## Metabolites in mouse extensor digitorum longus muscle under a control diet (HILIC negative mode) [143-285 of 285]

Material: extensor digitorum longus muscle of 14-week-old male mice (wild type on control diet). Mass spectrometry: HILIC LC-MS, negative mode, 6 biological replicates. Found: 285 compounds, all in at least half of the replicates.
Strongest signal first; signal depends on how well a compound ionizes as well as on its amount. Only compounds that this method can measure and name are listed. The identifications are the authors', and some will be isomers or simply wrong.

| Molecule | Found in |
| --- | --- |
| CTP | 6/6 |
| Hydroxyphenyllactic acid | 6/6 |
| FA 18:4 | 6/6 |
| Sorbic acid | 6/6 |
| Ribitol | 6/6 |
| Gulonolactone | 6/6 |
| FA 24:1 | 6/6 |
| 3-Methylindole | 6/6 |
| GTP | 6/6 |
| Dimethylglycine | 6/6 |
| Hydroxyoctanoic acid | 6/6 |
| Cytidine | 6/6 |
| Lactose | 6/6 |
| Sphingosine d17:1 | 6/6 |
| FA 22:3 | 6/6 |
| Glyceric acid | 6/6 |
| Oleoyl ethanolamide | 6/6 |
| 2-Phenylpropionic acid | 6/6 |
| Histamine | 6/6 |
| Tiglic acid | 6/6 |
| FA 26:5 | 6/6 |
| N-Acetylalanine | 6/6 |
| Phosphoenolpyruvic acid | 6/6 |
| Glycerol | 6/6 |
| 5'-Methylthioadenosine | 6/6 |
| FA 17:2 | 6/6 |
| Cysteine-glutathione disulfide | 6/6 |
| Hexanoylglycine | 6/6 |
| CMP | 6/6 |
| Mannitol 1-phosphate | 6/6 |
| UDP-glucuronic acid | 6/6 |
| Nicotinic acid adenine dinucleotide phosphate | 6/6 |
| Adenosine 2',3'-cyclic phosphate | 6/6 |
| FA 24:6 | 6/6 |
| 6-Phosphogluconic acid | 6/6 |
| Tricarballylic acid | 6/6 |
| Hydroquinone | 6/6 |
| NADP+ | 6/6 |
| GDP-mannose | 6/6 |
| O-Acetylserine | 6/6 |
| o-Cresol | 6/6 |
| Ureidopropionic acid | 6/6 |
| Sphingosine | 6/6 |
| 2-Methylhippuric acid | 6/6 |
| FA 24:5 | 6/6 |
| Ophthalmic acid | 6/6 |
| N-Glycolylneuraminic acid | 6/6 |
| Acetylcarnitine | 6/6 |
| Sphingosine 1-phosphate | 6/6 |
| GDP | 6/6 |
| Sphingosine 20:1 | 6/6 |
| Deoxycytidine | 6/6 |
| FA 19:2 | 6/6 |
| N-Acetyllysine | 6/6 |
| Guanosine | 6/6 |
| Thiamine monophosphate | 6/6 |
| N-Acetylneuraminic acid | 6/6 |
| Indolelactic acid | 6/6 |
| FA 26:4 | 6/6 |
| Indole-3-propionic acid | 6/6 |
| FA 24:4 | 6/6 |
| FA 22:2 | 6/6 |
| Capryloylglycine | 6/6 |
| CDP | 6/6 |
| CAR 16:0 | 6/6 |
| Pipecolic acid | 6/6 |
| Argininosuccinic acid | 6/6 |
| Cysteic acid | 6/6 |
| Indole-3-carboxylic acid | 6/6 |
| Methylcitric acid | 6/6 |
| Methionine sulfoximine | 5/6 |
| N-Formylmethionine | 6/6 |
| Indolepyruvic acid | 6/6 |
| FA 24:2 | 6/6 |
| Sucrose | 6/6 |
| 5-Hydroxyindoleacetic acid | 6/6 |
| N-Acetylmethionine | 6/6 |
| 3-Hydroxykynurenine | 6/6 |
| N-Acetylornithine | 6/6 |
| Deoxyribose | 6/6 |
| Tetrahydrocortisone | 6/6 |
| 2-Oxoadipic acid | 6/6 |
| CMP-N-acetylneuraminic acid | 6/6 |
| Homocitrulline | 6/6 |
| Cystine | 6/6 |
| 3-Nitrotyrosine | 6/6 |
| Pyridoxamine 5'-phosphate | 6/6 |
| FA 26:6 | 6/6 |
| Phosphoserine | 6/6 |
| Methionine sulfoxide | 6/6 |
| CAR 18:1 | 6/6 |
| 2-Amino-3-phosphonopropionic acid | 6/6 |
| CAR 16:1 | 5/6 |
| 2-Hydroxyglutaric acid | 6/6 |
| Guanidoacetic acid | 6/6 |
| Dihydrobiopterin | 6/6 |
| N-Arachidonoyl taurine | 6/6 |
| Uric acid | 6/6 |
| S-Adenosylhomocysteine | 6/6 |
| 5-Keto-gluconic acid | 6/6 |
| ADP-glucose | 6/6 |
| Cortisol | 6/6 |
| Acetyl-CoA | 6/6 |
| Raffinose | 6/6 |
| CAR 14:0 | 5/6 |
| Threitol | 6/6 |
| Carbamoyl phosphate | 6/6 |
| FA 24:3 | 6/6 |
| N-Acetylasparagine | 6/6 |
| N-Acetylglutamine | 6/6 |
| FAD | 6/6 |
| Biotin | 6/6 |
| AICAR | 6/6 |
| Glycylproline | 6/6 |
| IDP | 6/6 |
| Indoleacetic acid | 6/6 |
| Dihydroxybenzoic acid | 6/6 |
| Homoarginine | 6/6 |
| Phosphorylcholine | 6/6 |
| CAR 14:1 | 4/6 |
| FMN | 6/6 |
| Xanthylic acid | 6/6 |
| dTTP | 6/6 |
| S-Adenosylmethionine | 6/6 |
| Indole-3-acetamide | 6/6 |
| Deoxyinosine | 4/6 |
| FA 26:2 | 6/6 |
| Tryptamine | 6/6 |
| Methylimidazoleacetic acid | 6/6 |
| Docosahexaenoyl glycine | 6/6 |
| 4-Trimethylammoniobutanoic acid | 6/6 |
| CAR 12:0 | 4/6 |
| 1-Methyladenosine | 6/6 |
| Succinyl-CoA | 4/6 |
| CAR 18:0 | 5/6 |
| Pyridoxal 5'-phosphate | 6/6 |
| N-alpha-Acetylarginine | 6/6 |
| FA 26:3 | 5/6 |
| Acetylcholine | 6/6 |
| Diaminopimelic acid | 6/6 |
| Guanine | 6/6 |
| CAR 16:2 | 4/6 |
| Cysteine-S-sulfate | 5/6 |